Title: ampA, Cytosol aminopeptidase, Staphylococcus aureus [A0A0H2XDZ4]

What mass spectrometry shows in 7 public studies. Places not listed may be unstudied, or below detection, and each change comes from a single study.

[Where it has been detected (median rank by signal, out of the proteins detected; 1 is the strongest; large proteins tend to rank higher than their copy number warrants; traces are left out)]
- cultured cells  no. 390 of 1400 (7 studies, 320 to 680)

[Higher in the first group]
- 16 h vs 3 h of growth — cells of Staphylococcus aureus USA300 LAC grown in TSB — 2.1x (n=4)
- cefazolin (16 µg/mL) vs untreated — Staphylococcus aureus USA300 JE2 cultures in BHI broth — 1.6x (n=3)
- growth on bovine serum vs growth on BHI — Staphylococcus aureus JE2 (MRSA) cultures grown on agar — 2.5x (n=5)

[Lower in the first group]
- growth in milk vs growth on bovine serum — Staphylococcus aureus JE2 (MRSA) cultures grown on agar — 3.6x (n=5)